Sus scrofa collagen alpha-1(VI) chain (XP_020926755.1)

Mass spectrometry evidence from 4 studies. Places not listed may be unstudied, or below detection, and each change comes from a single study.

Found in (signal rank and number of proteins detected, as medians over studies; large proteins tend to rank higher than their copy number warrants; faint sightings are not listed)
- maxillary alveolar bone; no. 23 of 430 (1 study)
- mandibular alveolar bone; no. 28 of 400 (1 study)
- skeletal muscle (thigh); no. 120 of 1700 (1 study)
- skeletal muscle (upper arm); no. 120 of 1600 (1 study)
- biceps femoris muscle; no. 97 of 910 (1 study)
- skeletal muscle; no. 150 of 1800 (2 studies)
- triceps brachii muscle; no. 160 of 950 (1 study)
- muscle satellite cells; no. 400 of 2700 (1 study)
- heart; no. 350 of 1300 (2 studies, 130 to 580)

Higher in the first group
- DMD exon 52 deletion vs wild type, 4 months old, in skeletal muscle of domestic pigs: 1.7× (n=4)